== adk Adenylate kinase in Bacillus subtilis ==

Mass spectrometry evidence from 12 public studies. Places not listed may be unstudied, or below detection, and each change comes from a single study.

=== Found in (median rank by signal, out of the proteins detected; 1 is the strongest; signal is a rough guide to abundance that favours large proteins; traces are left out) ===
pellicle biofilm	no. 230 of 2500 (1 study)
cultured cells	no. 210 of 1700 (7 studies, 90 to 620)
spores and germinating cells	no. 310 of 1500 (1 study)
spores	no. 350 of 1300 (1 study)

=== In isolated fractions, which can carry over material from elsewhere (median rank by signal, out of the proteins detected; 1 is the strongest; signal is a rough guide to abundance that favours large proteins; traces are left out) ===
cultured cells, cytosol	no. 150 of 930 (2 studies, 150 to 160)
cultured cells, soluble fraction	no. 240 of 1700 (1 study)

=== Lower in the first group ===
3% ethanol (60 min) vs untreated — Bacillus subtilis PY79 wild-type cells — 1.8x (n=3)
ymcA deletion vs wild type, before heat shock — Bacillus subtilis cultures grown in LB medium at 37 °C — 2.5x (n=3)
transition phase vs late exponential phase, wild type — Bacillus subtilis 168 cells grown in LB — 2.1x (n=4)
transition phase vs late exponential phase, ymcA deletion — Bacillus subtilis 168 cells grown in LB — 1.7x (n=4)
20 h vs 8 h of biofilm growth — pellicle biofilm of Bacillus subtilis NCIB 3610 — 1.8x (n=3)
32 h vs 8 h of biofilm growth — pellicle biofilm of Bacillus subtilis NCIB 3610 — 1.8x (n=3)